## Deoxyuridine 5'-triphosphate nucleotidohydrolase (Dut) in Rattus norvegicus

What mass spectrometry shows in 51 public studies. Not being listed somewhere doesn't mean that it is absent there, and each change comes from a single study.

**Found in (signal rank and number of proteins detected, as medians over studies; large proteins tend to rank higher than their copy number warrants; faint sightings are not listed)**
- thymus  no. 820 of 3800 (1 study)
- heart primordium  no. 1200 of 7200 (1 study)
- primitive heart tube  no. 1200 of 7100 (1 study)
- INS-1 cells  no. 1000 of 5000 (1 study)
- spleen  no. 830 of 2600 (1 study)
- C6 cells  no. 680 of 1300 (1 study)
- PC12 cells  no. 1300 of 3700 (2 studies, 980 to 1600)
- INS-1 832/13 cells  no. 1300 of 3200 (1 study)
- RCS cells  no. 1400 of 3400 (1 study)
- heart  no. 1600 of 4300 (8 studies, middle half 1500 to 2200)
- heart ventricle  no. 1200 of 2100 (1 study)
- left ventricle  no. 1900 of 5400 (1 study)
- kidney  no. 1900 of 5100 (5 studies, 800 to 2700)
- kidney tubules  no. 2100 of 5900 (1 study)
- astrocytes  no. 1700 of 3700 (1 study)
- right ventricle  no. 2000 of 5300 (1 study)
- left atrium  no. 2100 of 5600 (1 study)
- right atrium  no. 2100 of 5700 (1 study)
- heart left ventricle  no. 1700 of 3300 (4 studies, 1100 to 2000)
- oligodendrocyte precursor cells  no. 1700 of 3400 (1 study)
- glomerulus  no. 2500 of 6200 (1 study)
- atrial cardiomyocytes  no. 2100 of 4400 (1 study)
- INS-1E cells  no. 2700 of 6300 (2 studies, 1600 to 3700)
- cardiomyocytes  no. 2000 of 3500 (4 studies, 1000 to 3700)
- spinal cord  no. 2700 of 6200 (3 studies, 2500 to 3900)
- testis  no. 2700 of 5600 (1 study)
- cultured neuronal cells  no. 3000 of 6300 (1 study)
- Sertoli cells  no. 2600 of 4400 (1 study)
- neurointermediate lobe of pituitary  no. 3500 of 7400 (2 studies, 2800 to 4100)
- medial prefrontal cortex  no. 2800 of 4500 (1 study)
- bone marrow mesenchymal stromal cells  no. 3800 of 7300 (1 study)
- spermatocytes  no. 2900 of 4300 (1 study)
- trigeminal ganglion  no. 3100 of 4800 (1 study)
- lung  no. 4500 of 7600 (2 studies, 3300 to 5600)

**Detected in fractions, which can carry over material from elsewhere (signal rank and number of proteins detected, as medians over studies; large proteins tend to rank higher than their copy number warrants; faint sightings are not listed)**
- INS-1E cells, cytoplasm  no. 1800 of 6800 (1 study)

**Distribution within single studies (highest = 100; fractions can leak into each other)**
- spleen 100, heart 40, kidney 22, testis 18, down to liver 9
- kidney 100, testis 83, lung 54, skeletal muscle 41
- fractions of INS-1E cells: cytoplasm 100, whole 32, membranes 23, nucleus 4

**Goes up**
- pregnancy (day 18 of gestation) vs non-pregnant, in liver of adult female Wistar rats: quantified only in pregnant (n=7)

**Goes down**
- angiotumoroid (tumor cells plus microvascular fragments) vs tumor cell spheroid, in angiotumoroids of primary rat breast tumor cells co-cultured with adipose-derived microvascular fragments in low-attachment culture vs spheroids of primary rat breast tumor cells grown in low-attachment culture: 2.5-fold (n=4)
- thapsigargin 200 nM (16 h) vs untreated, in rat INS-1E insulinoma cells: 2.7-fold (n=2)
- thapsigargin 200 nM (24 h) vs untreated, in rat INS-1E insulinoma cells: 3.6-fold (n=2)
- Tbx18 transduction vs GFP transduction, in neonatal rat ventricular myocytes in culture: 1.4-fold (n=5)
- Torin1 vs untreated, Fam134a knockout, in rat RCS chondrosarcoma cells: 1.5-fold (n=4)
- Torin1 vs untreated, Tex264 knockout, in rat RCS chondrosarcoma cells: 1.5-fold (n=4)

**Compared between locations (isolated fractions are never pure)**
- defect callus with scaffold vs contralateral bone, non-diabetic rats, 21 days, in femoral bone tissue of rats: 1.9-fold lower (n=4)
- defect callus with scaffold vs contralateral bone, diabetic rats, 21 days, in femoral bone tissue of rats: 2.2-fold lower (n=4)
- cytoplasm vs total lysate, in Rattus norvegicus INS-1E cells: 2.2-fold higher (n=3)
- membrane fraction vs total lysate, in Rattus norvegicus INS-1E cells: 1.6-fold lower (n=3)
- nucleus vs total lysate, in Rattus norvegicus INS-1E cells: 7.5-fold lower (n=3)
- lung vs kidney, in Rattus norvegicus: 2-fold lower (n=4)
- leg muscle vs kidney, in Rattus norvegicus: 2-fold lower (n=4)